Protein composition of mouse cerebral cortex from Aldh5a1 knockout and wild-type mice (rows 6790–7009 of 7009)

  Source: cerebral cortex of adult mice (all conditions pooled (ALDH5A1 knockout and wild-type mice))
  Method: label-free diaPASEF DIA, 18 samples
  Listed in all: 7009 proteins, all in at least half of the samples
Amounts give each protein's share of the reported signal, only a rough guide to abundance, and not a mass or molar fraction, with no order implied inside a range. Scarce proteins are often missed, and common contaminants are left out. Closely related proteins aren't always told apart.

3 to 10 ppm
  Abl1, Tyrosine-protein kinase ABL1 [P00520]
  Actr8, Actin-related protein 8 [Q8R2S9]
  Adam15, Disintegrin and metalloproteinase domain-containing protein 15 [O88839]
  Akap11, A kinase anchor protein 11 [E9Q777]
  Alg3, Dol-P-Man:Man(5)GlcNAc(2)-PP-Dol alpha-1,3-mannosyltransferase [Q8K2A8]
  Alkbh1, Nucleic acid dioxygenase ALKBH1 [P0CB42]
  Anln, Anillin [Q8K298]
  Ap4b1, AP-4 complex subunit beta-1 [Q9WV76]
  Arhgef10, Rho guanine nucleotide exchange factor 10 [Q8C033]
  Arhgef25, Rho guanine nucleotide exchange factor 25 [Q9CWR0]
  Arhgef6, Rho guanine nucleotide exchange factor 6 [Q8K4I3]
  Arl14ep, ARL14 effector protein [Q8BIX3]
  Armcx4, Armadillo repeat containing, X-linked 4 [E9PWM3]
  Axin1, Axin-1 [O35625]
  Bbs4, BBSome complex member BBS4 [Q8C1Z7]
  Bola3, BolA-like protein 3 [Q8CEI1]
  Bptf, Bromodomain PHD finger transcription factor [A2A654]
  Brd9, Bromodomain-containing protein 9 [Q3UQU0]
  Cables2, CDK5 and ABL1 enzyme substrate 2 [Q8K3M5]
  Cacna1g, Voltage-dependent T-type calcium channel subunit alpha [E9PWL1]
  Carmil2, Capping protein, Arp2/3 and myosin-I linker protein 2 [Q3V3V9]
  Ccp110, Centriolar coiled-coil protein of 110 kDa [Q7TSH4]
  Cdc123, Translation initiation factor eIF2 assembly protein [Q8CII2]
  Cetn3, Centrin-3 [O35648]
  Cfap298, Cilia- and flagella-associated protein 298 [Q8BL95]
  Cfd, Complement factor D [P03953]
  Cggbp1, CGG triplet repeat-binding protein 1 [Q8BHG9]
  Coil, Coilin [Q5SU73]
  Ctsc, Dipeptidyl peptidase 1 [P97821]
  Cwc22, Pre-mRNA-splicing factor CWC22 homolog [Q8C5N3]
  Cyp4f15, Cyp4f15 protein [Q8VCA4]
  D17h6s53e, Uncharacterized protein C6orf47 homolog [Q9Z1R4]
  Dctpp1, dCTP pyrophosphatase 1 [Q9QY93]
  Def8, Differentially expressed in FDCP 8 [Q99J78]
  Dicer1, ribonuclease III [F8VQ54]
  Dnal4, Dynein axonemal light chain 4 [Q9DCM4]
  Dock2, Dedicator of cytokinesis protein 2 [Q8C3J5]
  Dusp7, Dual specificity protein phosphatase 7 [Q91Z46]
  Dvl1, Segment polarity protein dishevelled homolog DVL-1 [P51141]
  Dync2li1, Cytoplasmic dynein 2 light intermediate chain 1 [Q8K0T2]
  Eng, Endoglin [Q63961]
  Engase, Cytosolic endo-beta-N-acetylglucosaminidase [Q8BX80]
  Entpd3, Ectonucleoside triphosphate diphosphohydrolase 3 [Q8BFW6]
  Epha6, Ephrin type-A receptor 6 [Q62413]
  Fgd6, FYVE, RhoGEF and PH domain-containing protein 6 [Q69ZL1]
  Foxo3, Forkhead box protein O3 [Q9WVH4]
  Fuom, Fucose mutarotase [Q8R2K1]
  Galnt9, Polypeptide N-acetylgalactosaminyltransferase [G3X942]
  Ganc, Neutral alpha-glucosidase C [Q8BVW0]
  Gcfc2, Intron Large complex component GCFC2 [Q8BKT3]
  Gjc2, Gap junction gamma-2 protein [Q8BQU6]
  Gmip, GEM-interacting protein [Q6PGG2]
  Golim4, Golgi integral membrane protein 4 [D3YVW2]
  Gpatch11, G patch domain-containing protein 11 [Q3UFS4]
  Gtf2e2, General transcription factor IIE subunit 2 [Q9D902]
  Hebp2, Heme-binding protein 2 [Q9WU63]
  Igdcc4, Immunoglobulin superfamily DCC subclass member 4 [Q9EQS9]
  Inip, SOSS complex subunit C [Q3TXT3]
  Ints14, Integrator complex subunit 14 [Q8R3P6]
  Itgb1bp1, Integrin beta-1-binding protein 1 [O35671]
  Itpr3, Inositol 1,4,5-trisphosphate-gated calcium channel ITPR3 [P70227]
  Kat5, Histone acetyltransferase KAT5 [Q8CHK4]
  Kcnk10, Potassium channel subfamily K member 10 [Q8BUW1]
  Kctd10, BTB/POZ domain-containing adapter for CUL3-mediated RhoA degradation protein 3 [Q922M3]
  Klhdc2, Kelch domain-containing protein 2 [Q4G5Y1]
  Lifr, Leukemia inhibitory factor receptor [P42703]
  Limd1, LIM domain-containing protein 1 [Q9QXD8]
  Lingo3, Leucine-rich repeat and immunoglobulin-like domain-containing nogo receptor-interacting protein 3 [Q6GQU6]
  Lmln, Leishmanolysin-like peptidase [Q8BMN4]
  Lrp4, Low-density lipoprotein receptor-related protein 4 [Q8VI56]
  Lrrc41, Leucine-rich repeat-containing protein 41 [Q8K1C9]
  Lsg1, Large subunit GTPase 1 homolog [Q3UM18]
  Lyar, Cell growth-regulating nucleolar protein [Q08288]
  Mak16, Protein MAK16 homolog [Q8BGS0]
  Map3k20, Mitogen-activated protein kinase kinase kinase 20 [Q9ESL4]
  Men1, Menin [O88559]
  Mettl1, tRNA (guanine-N(7)-)-methyltransferase [Q9Z120]
  Mknk1, MAP kinase-interacting serine/threonine-protein kinase 1 [O08605]
  Mme, Neprilysin [Q61391]
  Mmtag2, Multiple myeloma tumor-associated protein 2 homolog [Q99LX5]
  Morc3, MORC family CW-type zinc finger protein 3 [F7BJB9]
  Mre11, Double-strand break repair protein MRE11 [Q61216]
  Mrtfa, Myocardin-related transcription factor A [Q8K4J6]
  Mtmr10, Myotubularin-related protein 10 [Q7TPM9]
  Myrip, Rab effector MyRIP [Q8K3I4]
  Ncoa2, Nuclear receptor coactivator 2 [Q61026]
  Nob1, RNA-binding protein NOB1 [Q8BW10]
  Nol4l, Nucleolar protein 4-like [Q3UH85]
  Notch1, Neurogenic locus notch homolog protein 1 [Q01705]
  Npy1r, Neuropeptide Y receptor type 1 [Q04573]
  Nup42, Nucleoporin NUP42 [Q8CIC2]
  Oard1, ADP-ribose glycohydrolase OARD1 [Q8R5F3]
  Opalin, Opalin [Q7M750]
  Optn, Optineurin [Q8K3K8]
  Pagr1a, PAXIP1-associated glutamate-rich protein 1A [Q99L02]
  Pak1ip1, p21-activated protein kinase-interacting protein 1 [Q9DCE5]
  Papolg, Poly(A) polymerase gamma [Q6PCL9]
  Parvg, Gamma-parvin [Q9ERD8]
  Pde1c, Dual specificity calcium/calmodulin-dependent 3',5'-cyclic nucleotide phosphodiesterase 1C [Q64338]
  Pde7b, 3',5'-cyclic-AMP phosphodiesterase 7B [Q9QXQ1]
  Pdia5, Protein disulfide-isomerase A5 [Q921X9]
  Peli1, E3 ubiquitin-protein ligase pellino homolog 1 [Q8C669]
  Phf20l1, PHD finger protein 20-like protein 1 [Q8CCJ9]
  Phip, PH-interacting protein [Q8VDD9]
  Pkd2, Polycystin-2 [O35245]
  Pkp2, Plakophilin-2 [Q9CQ73]
  Pld4, 5'-3' exonuclease PLD4 [Q8BG07]
  Pno1, RNA-binding protein PNO1 [Q9CPS7]
  Pop1, Processing of 1, ribonuclease P/MRP family, (S. cerevisiae) [Q8K205]
  Pou6f1, POU domain, class 6, transcription factor 1 [Q07916]
  Psmg4, Proteasome assembly chaperone 4 [P0C7N9]
  Pum3, Pumilio homolog 3 [Q8BKS9]
  Q0VG49, Uncharacterized protein C15orf61 homolog
  Q9D7E4, UPF0449 protein C19orf25 homolog
  Qsox2, Sulfhydryl oxidase 2 [Q3TMX7]
  Rab26, Ras-related protein Rab-26 [Q504M8]
  Rab34, Ras-related protein Rab-34 [Q64008]
  Rapgef3, Rap guanine nucleotide exchange factor 3 [Q8VCC8]
  Rel, Proto-oncogene c-Rel [P15307]
  Rfc3, Replication factor C subunit 3 [Q8R323]
  Rit1, GTP-binding protein Rit1 [P70426]
  Rnd3, Rho-related GTP-binding protein RhoE [P61588]
  Rusc1, AP-4 complex accessory subunit RUSC1 [Q8BG26]
  Sap30bp, SAP30-binding protein [Q02614]
  Selenoh, Selenoprotein H [Q3UQA7]
  Setdb1, Histone-lysine N-methyltransferase SETDB1 [O88974]
  Shb, SH2 domain-containing adapter protein B [Q6PD21]
  Sirt4, NAD-dependent protein lipoamidase sirtuin-4, mitochondrial [Q8R216]
  Slc13a3, Na(+)/dicarboxylate cotransporter 3 [Q91Y63]
  Slc18a3, Vesicular acetylcholine transporter [O35304]
  Slc33a1, Acetyl-coenzyme A transporter 1 [Q99J27]
  Smad1, Mothers against decapentaplegic homolog 1 [P70340]
  Smg9, Nonsense-mediated mRNA decay factor SMG9 [Q9DB90]
  Stox2, Storkhead-box protein 2 [Q499E5]
  Stx3, Syntaxin-3 [Q64704]
  Svil, Supervillin [Q8K4L3]
  Syne2, Nesprin-2 [Q6ZWQ0]
  Tbpl1, TATA box-binding protein-like 1 [P62340]
  Thbs1, Thrombospondin-1 [P35441]
  Tlnrd1, Talin rod domain-containing protein 1 [Q9ERE8]
  Tmbim6, Bax inhibitor 1 [Q9D2C7]
  Tmem130, Transmembrane protein 130 [Q6NXM3]
  Tmem200a, Transmembrane protein 200A [Q8C817]
  Tmem67, Meckelin [Q8BR76]
  Tnks, Poly [ADP-ribose] polymerase tankyrase-1 [Q6PFX9]
  Tnrc6b, Trinucleotide repeat-containing gene 6B protein [Q8BKI2]
  Tomm5, Mitochondrial import receptor subunit TOM5 homolog [B1AXP6]
  Tox2, TOX high mobility group box family member 2 [A2A472]
  Trim47, E3 ubiquitin-protein ligase TRIM47 [Q8C0E3]
  Tti1, TELO2-interacting protein 1 homolog [Q91V83]
  Uggt2, UDP-glucose:glycoprotein glucosyltransferase 1 [E9Q4X2]
  Unkl, Putative E3 ubiquitin-protein ligase UNKL [Q5FWH2]
  Upf3b, UPF3 regulator of nonsense transcripts homolog B (yeast) [Q3ULL6]
  Upp1, Uridine phosphorylase 1 [P52624]
  Usp33, Ubiquitin carboxyl-terminal hydrolase 33 [Q8R5K2]
  Virma, Protein virilizer homolog [A2AIV2]
  Vma12, Vacuolar ATPase assembly protein VMA12 [Q5SYH2]
  Wapl, Wings apart-like protein homolog [Q65Z40]
  Wiz, Widely-interspaced zinc finger motifs [F6ZBR8]
  Yipf3, Protein YIPF3 [Q3UDR8]
  Zc3h11a, Zinc finger CCCH domain-containing protein 11A [Q6NZF1]
  Zc3hav1, Zinc finger CCCH-type antiviral protein 1 [Q3UPF5]
  Znf830, Zinc finger protein 830 [Q8R1N0]

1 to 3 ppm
  Apbb2, Amyloid beta precursor protein binding family B member 2 [Q9DBR4]
  Atf7ip, Activating transcription factor 7-interacting protein 1 [Q7TT18]
  Atp23, Mitochondrial inner membrane protease ATP23 homolog [Q9CWQ3]
  Bod1l, Biorientation of chromosomes in cell division protein 1-like 1 [E9Q6J5]
  Brat1, Integrator complex assembly factor BRAT1 [Q8C3R1]
  Btbd1, BTB/POZ domain-containing protein 1 [P58544]
  Camta1, Calmodulin-binding transcription activator 1 [A2A891]
  Cavin2, Caveolae-associated protein 2 [Q63918]
  Cfb, Complement factor B [P04186]
  Cgnl1, Cingulin-like protein 1 [Q6AW69]
  Chlsn, Cholesin [Q9CXL3]
  Cox7a1, Cytochrome c oxidase subunit 7A1, mitochondrial [P56392]
  Crh, Corticoliberin [Q8CIT0]
  Dnaaf5, Dynein axonemal assembly factor 5 [B9EJR8]
  Dnajc28, DnaJ homolog subfamily C member 28 [Q8VCE1]
  Fads6, Fatty acid desaturase 6 [Q80UG1]
  Fam131a, Protein FAM131A [Q8BWU3]
  Farp2, FERM, ARHGEF and pleckstrin domain-containing protein 2 [Q91VS8]
  Gbp6, Guanylate-binding protein 6 [A0A0G2JDV3]
  Gstm4, Glutathione S-transferase Mu 4 [Q8R5I6]
  Heatr5a, HEAT repeat-containing protein 5A [Q5PRF0]
  Heatr6, HEAT repeat-containing protein 6 [Q6P1G0]
  Helz, Probable helicase with zinc finger domain [Q6DFV5]
  Lipt1, Lipoyl amidotransferase LIPT1, mitochondrial [Q8VCM4]
  Lrrc61, Leucine-rich repeat-containing protein 61 [Q8R2R5]
  Ly75, Lymphocyte antigen 75 [Q60767]
  Mcm3ap, Germinal-center associated nuclear protein [Q9WUU9]
  Megf9, Multiple epidermal growth factor-like domains protein 9 [Q8BH27]
  Mtss1, Protein MTSS 1 [Q8R1S4]
  Nde1, Nuclear distribution protein nudE homolog 1 [Q9CZA6]
  Noc2l, NOC2 like nucleolar associated transcriptional repressor [J3QK52]
  Pan3, PAN2-PAN3 deadenylation complex subunit Pan3 [Q640Q5]
  Pdzd2, PDZ domain-containing protein 2 [E9Q1M1]
  Pias1, E3 SUMO-protein ligase PIAS1 [O88907]
  Plekhd1, Pleckstrin homology domain-containing family D member 1 [B2RPU2]
  Plekhf1, Pleckstrin homology domain-containing family F member 1 [Q3TB82]
  Polr3b, DNA-directed RNA polymerase III subunit RPC2 [P59470]
  Ptpro, Receptor-type tyrosine-protein phosphatase O [E9Q612]
  Rbm45, RNA-binding protein 45 [Q8BHN5]
  Rcsd1, CapZ-interacting protein [Q3UZA1]
  Rgs8, Regulator of G-protein signaling 8 [Q8BXT1]
  Slc35f3, Solute carrier family 35 member F3 [Q1LZI2]
  Steep1, STING ER exit protein [Q8VDP2]
  Tbc1d12, TBC1 domain family member 12 [Q6A039]
  Tnrc6c, Trinucleotide repeat-containing gene 6C protein [Q3UHC0]
  Tprn, Taperin [A2AI08]
  Trim67, Tripartite motif-containing protein 67 [Q505D9]
  Unc13c, Protein unc-13 homolog C [Q8K0T7]
  Vash1, Tubulinyl-Tyr carboxypeptidase 1 [Q8C1W1]
  Wsb2, WD repeat and SOCS box-containing protein 2 [O54929]
  Zfyve26, Zinc finger FYVE domain-containing protein 26 [Q5DU37]
  Zfyve28, Lateral signaling target protein 2 homolog [Q6ZPK7]
  Znf280d, Zinc finger protein 280D [Q68FE8]
  Znf629, Zinc finger protein 629 [Q6A085]
  Znf703, Zinc finger protein 703 [P0CL69]
  Znf800, Zinc finger protein 800 [Q0VEE6]

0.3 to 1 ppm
  Irak1, Interleukin-1 receptor-associated kinase 1 [Q62406]